Interferon-gamma response of the human HAP1 wild-type proteome

Wild-type HAP1 cells, a near-haploid human leukaemia-derived line, were treated with interferon-gamma (20 IU/ml for 24 h) and compared with untreated cells. Interferon-gamma signals through STAT1 to induce many genes, among them the machinery that processes and presents peptides on HLA class I molecules.

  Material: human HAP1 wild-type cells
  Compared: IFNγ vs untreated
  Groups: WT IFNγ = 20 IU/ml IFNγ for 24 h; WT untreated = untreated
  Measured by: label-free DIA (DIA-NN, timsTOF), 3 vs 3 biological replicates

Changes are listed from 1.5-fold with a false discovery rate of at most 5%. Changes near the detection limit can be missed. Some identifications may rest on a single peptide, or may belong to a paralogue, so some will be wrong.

Of 8261 proteins tested, 84 were higher and 37 lower in “WT IFNγ” than in “WT untreated”.

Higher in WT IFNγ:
  Proteasome subunit beta type-10 (PSMB10) [9.8x, 3/3 agree]
  Proteasome subunit beta type-9 (PSMB9) [7.6x, 3/3 agree]
  CCHC-type zinc finger nucleic acid binding protein (CNBP) [6.6x, 3/3 agree]
  Tapasin (TAPBP) [6.1x, 3/3 agree]
  Apolipoprotein L2 (APOL2) [5.8x, 3/3 agree]
  Signal transducer and activator of transcription 1-alpha/beta (STAT1) [5.8x, 3/3 agree]
  Antigen peptide transporter 1 (TAP1) [5.6x, 3/3 agree]
  Tryptophan--tRNA ligase, cytoplasmic (WARS1) [5.5x, 3/3 agree]
  Putative HLA class I histocompatibility antigen, alpha chain H (HLA-H) [5.2x, 3/3 agree]
  Ubiquitin/ISG15-conjugating enzyme E2 L6 (UBE2L6) [5.1x, 3/3 agree]
  Antiviral innate immune response effector IFIT1 (IFIT1) [5x, 3/3 agree]
  Ubiquitin-like protein ISG15 (ISG15) [4.9x, 3/3 agree]
  HLA class I histocompatibility antigen, B alpha chain (HLA-B) [4.7x, 3/3 agree]
  Antigen peptide transporter 2 (TAP2) [4.3x, 3/3 agree]
  E3 ubiquitin-protein ligase DTX3L (DTX3L) [4.1x, 3/3 agree]
  HLA class I histocompatibility antigen, C alpha chain (HLA-C) [3.9x, 3/3 agree]
  Beta-2-microglobulin (B2M) [3.7x, 3/3 agree]
  HLA class I histocompatibility antigen, A alpha chain (HLA-A) [3.3x, 3/3 agree]
  Deoxynucleoside triphosphate triphosphohydrolase SAMHD1 (SAMHD1) [3x, 3/3 agree]
  Poly(rC)-binding protein 3 (PCBP3) [3x, 3/3 agree]
  UPF0547 protein C16orf87 (C16orf87) [3x, 3/3 agree]
  Calpain-5 (CAPN5) [2.9x, 3/3 agree]
  Proteasome activator complex subunit 2 (PSME2) [2.9x, 3/3 agree]
  Transcription elongation factor 1 homolog (ELOF1) [2.9x, 3/3 agree]
  Protein mono-ADP-ribosyltransferase PARP9 (PARP9) [2.8x, 3/3 agree]
  Protein PML (PML) [2.7x, 3/3 agree]
  Gamma-interferon-inducible lysosomal thiol reductase (IFI30) [2.6x, 3/3 agree]
  Endoplasmic reticulum aminopeptidase 1 (ERAP1) [2.5x, 3/3 agree]
  Protein mono-ADP-ribosyltransferase PARP14 (PARP14) [2.4x, 3/3 agree]
  Large ribosomal subunit protein eL43 (RPL37A) [2.4x, 3/3 agree]
  Proline/serine-rich coiled-coil protein 1 (PSRC1) [2.4x, 3/3 agree]
  Sp110 nuclear body protein (SP110) [2.2x, 3/3 agree]
  Proteasome activator complex subunit 1 (PSME1) [2.2x, 3/3 agree]
  E3 ubiquitin-protein ligase TRIM21 (TRIM21) [2.2x, 3/3 agree]
  Cytosol aminopeptidase (LAP3) [2.1x, 3/3 agree]
  MOB kinase activator 3B (MOB3B) [2x, 3/3 agree]
  Metallothionein-1E (MT1E) [2x, 3/3 agree]
  Hyaluronan and proteoglycan link protein 3 (HAPLN3) [2x, 3/3 agree]
  DNA-directed RNA polymerase II subunit RPB9 (POLR2I) [2x, 3/3 agree]
  Protein mono-ADP-ribosyltransferase PARP12 (PARP12) [2x, 3/3 agree]
  Ubl carboxyl-terminal hydrolase 18 (USP18) [2x, 3/3 agree]
  Glutathione S-transferase kappa 1 (GSTK1) [1.9x, 3/3 agree]
  Bone marrow stromal antigen 2 (BST2) [1.9x, 3/3 agree]
  Very-long-chain 3-oxoacyl-CoA reductase (HSD17B12) [1.9x, 3/3 agree]
  Clathrin heavy chain 2 (CLTCL1) [1.9x, 3/3 agree]
  E3 ubiquitin-protein ligase RNF126 (RNF126) [1.9x, 3/3 agree]
  Transcription initiation factor IIA subunit 2 (GTF2A2) [1.8x, 3/3 agree]
  Glutamine synthetase (GLUL) [1.8x, 3/3 agree]
  Interferon-induced protein with tetratricopeptide repeats 3 (IFIT3) [1.8x, 3/3 agree]
  Sulfide:quinone oxidoreductase, mitochondrial (SQOR) [1.8x, 3/3 agree]
  ADP-ribosylation factor-like protein 6-interacting protein 1 (ARL6IP1) [1.8x, 3/3 agree]
  Guanylate kinase (GUK1) [1.7x, 3/3 agree]
  Signal transducer and activator of transcription 2 (STAT2) [1.7x, 3/3 agree]
  Aspartyl aminopeptidase (DNPEP) [1.7x, 3/3 agree]
  3'-5' exoribonuclease HELZ2 (HELZ2) [1.7x, 3/3 agree]
  Zinc finger HIT domain-containing protein 3 (ZNHIT3) [1.7x, 3/3 agree]
  Calcium load-activated calcium channel (TMCO1) [1.7x, 3/3 agree]
  E3 ubiquitin-protein ligase TRIM56 (TRIM56) [1.7x, 3/3 agree]
  F-box only protein 6 (FBXO6) [1.7x, 3/3 agree]
  Signal transducer and activator of transcription 3 (STAT3) [1.7x, 3/3 agree]
  E3 ubiquitin-protein ligase TRIM22 (TRIM22) [1.7x, 3/3 agree]
  Unconventional myosin-Vb (MYO5B) [1.6x, 3/3 agree]
  Phospholipid scramblase 1 (PLSCR1) [1.6x, 3/3 agree]
  EEF1A lysine methyltransferase 1 (EEF1AKMT1) [1.6x, 3/3 agree]
  Antiviral innate immune response receptor RIG-I (RIGI) [1.6x, 3/3 agree]
  DNA helicase B (HELB) [1.6x, 3/3 agree]
  Zinc finger protein 706 (ZNF706) [1.6x, 3/3 agree]
  Ensconsin (MAP7) [1.6x, 3/3 agree]
  Diphosphoinositol polyphosphate phosphohydrolase 3-beta (NUDT11) [1.6x, 3/3 agree]
  Proteasome maturation protein (POMP) [1.6x, 3/3 agree]
  Ras-related protein Rab-23 (RAB23) [1.6x, 3/3 agree]
  Four and a half LIM domains protein 1 (FHL1) [1.6x, 3/3 agree]
  Pleckstrin homology domain-containing family F member 1 (PLEKHF1) [1.6x, 3/3 agree]
  Serum paraoxonase/arylesterase 2 (PON2) [1.5x, 3/3 agree]
  OCIA domain-containing protein 2 (OCIAD2) [1.5x, 3/3 agree]
  Opioid growth factor receptor (OGFR) [1.5x, 3/3 agree]
  Leukocyte surface antigen CD47 (CD47) [1.5x, 3/3 agree]
  Vacuolar ATPase assembly protein VMA12 (VMA12) [1.5x, 3/3 agree]
  Ras-related protein Rab-27A (RAB27A) [1.5x, 3/3 agree]
  Transcription factor MafF (MAFF) [1.5x, 3/3 agree]
  NEDD8 ultimate buster 1 (NUB1) [1.5x, 3/3 agree]
  Poliovirus receptor (PVR) [1.5x, 3/3 agree]
  Serine/threonine-protein kinase DCLK1 (DCLK1) [1.5x, 3/3 agree]
  GRB2-associated-binding protein 1 (GAB1) [1.5x, 3/3 agree]

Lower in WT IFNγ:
  Glucose-6-phosphatase 3 (G6PC3) [4.2x, 2/2 agree]
  NADH-ubiquinone oxidoreductase chain 3 (MT-ND3) [3.9x, 2/2 agree]
  U6 snRNA-associated Sm-like protein LSm5 (LSM5) [3.4x, 2/2 agree]
  Ubiquinol-cytochrome-c reductase complex assembly factor 3 (UQCC3) [3.4x, 3/3 agree]
  HIG1 domain family member 1A, mitochondrial (HIGD1A) [3.3x, 3/3 agree]
  Coatomer subunit zeta-1 (COPZ1) [3.2x, 3/3 agree]
  Diphthamide biosynthesis protein 3 (DPH3) [3.2x, 2/2 agree]
  Ragulator complex protein LAMTOR3 (LAMTOR3) [2.7x, 3/3 agree]
  Serine/threonine-protein kinase 17B (STK17B) [2.7x, 3/3 agree]
  Macrophage migration inhibitory factor (MIF) [2.6x, 3/3 agree]
  Kelch-like protein 18 (KLHL18) [2.6x, 3/3 agree]
  Actin, cytoplasmic 1 (ACTB) [2.4x, 3/3 agree]
  Ubiquitin-conjugating enzyme E2 W (UBE2W) [2.4x, 3/3 agree]
  Glucoside xylosyltransferase 1 (GXYLT1) [2.3x, 3/3 agree]
  Histone H2B type 1-J (H2BC11) [2.3x, 3/3 agree]
  TRAF-interacting protein with FHA domain-containing protein A (TIFA) [2.3x, 3/3 agree]
  Pituitary tumor-transforming gene 1 protein-interacting protein (PTTG1IP) [2.2x, 3/3 agree]
  tRNA-splicing endonuclease subunit Sen15 (TSEN15) [2.2x, 3/3 agree]
  Nucleolar protein 4-like (NOL4L) [2x, 2/2 agree]
  Sorting nexin-24 (SNX24) [1.9x, 3/3 agree]
  H(+)/Cl(-) exchange transporter 5 (CLCN5) [1.9x, 3/3 agree]
  [Pyruvate dehydrogenase [acetyl-transferring]]-phosphatase 2, mitochondrial (PDP2) [1.8x, 3/3 agree]
  Solute carrier family 35 member F2 (SLC35F2) [1.8x, 3/3 agree]
  Coiled-coil-helix-coiled-coil-helix domain-containing protein 2 (CHCHD2) [1.8x, 3/3 agree]
  F-box/LRR-repeat protein 12 (FBXL12) [1.7x, 3/3 agree]
  Overexpressed in colon carcinoma 1 protein (OCC1) [1.7x, 3/3 agree]
  Complement C1q-like protein 4 (C1QL4) [1.6x, 3/3 agree]
  E3 ubiquitin-protein ligase RBX1 (RBX1) [1.6x, 3/3 agree]
  Galectin-related protein (LGALSL) [1.6x, 3/3 agree]
  Platelet-activating factor acetylhydrolase IB subunit alpha2 (PAFAH1B2) [1.6x, 3/3 agree]
  Hsp90 co-chaperone Cdc37-like 1 (CDC37L1) [1.6x, 3/3 agree]
  Ceramide synthase 1 (CERS1) [1.6x, 3/3 agree]
  ADP-ribosylation factor-like protein 3 (ARL3) [1.6x, 3/3 agree]
  Ubiquitin carboxyl-terminal hydrolase 9Y (USP9Y) [1.6x, 3/3 agree]
  Segment polarity protein dishevelled homolog DVL-3 (DVL3) [1.5x, 3/3 agree]
  Cytochrome c oxidase subunit NDUFA4 (NDUFA4) [1.5x, 3/3 agree]
  Patatin-like phospholipase domain-containing protein 2 (PNPLA2) [1.5x, 3/3 agree]

The increases form a clear interferon signature: immunoproteasome subunits PSMB9 and PSMB10 and the activator PSME2, the peptide transporter TAP1/TAP2, tapasin, ERAP1, HLA class I chains and beta-2-microglobulin, STAT1 itself, and the ISG15 pathway with UBE2L6 and DTX3L/PARP9. The decreases are smaller. HLA-H is a pseudogene, so its signal probably comes from peptides shared with the other HLA class I chains.